PLXNB2 (Plexin-B2), Bos taurus [G3X755]

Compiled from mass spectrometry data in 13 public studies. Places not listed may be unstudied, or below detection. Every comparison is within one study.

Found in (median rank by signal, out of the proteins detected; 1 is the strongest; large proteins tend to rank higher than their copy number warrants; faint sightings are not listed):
- arcuate nucleus  #410 of 4300 (1 study)
- kidney  #510 of 5200 (1 study)
- MDBK cells  #480 of 3100 (1 study)
- MDBK cells (Bos taurus with Caprine alphaherpesvirus 1)  #530 of 3100 (1 study)
- granulosa cells  #970 of 4100 (1 study)
- vitreous humor  #540 of 1200 (1 study)
- anterior pituitary  #1100 of 3800 (1 study)
- cumulus cells  #1400 of 2100 (1 study)
- testis  #2000 of 4400 (1 study)
- blastocyst  #1300 of 2000 (1 study)
- rumen epithelium  #1700 of 3000 (1 study)

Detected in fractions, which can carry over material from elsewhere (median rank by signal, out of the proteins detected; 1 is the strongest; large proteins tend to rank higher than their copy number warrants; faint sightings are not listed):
- BL20 cells, extracellular vesicles (Bos taurus with Theileria annulata)  #190 of 810 (1 study)
- rod outer segments, membranes  #570 of 2900 (1 study)
- endometrium, decellularized extracellular matrix  #540 of 1900 (1 study)
- oviduct, decellularized extracellular matrix  #680 of 2500 (1 study)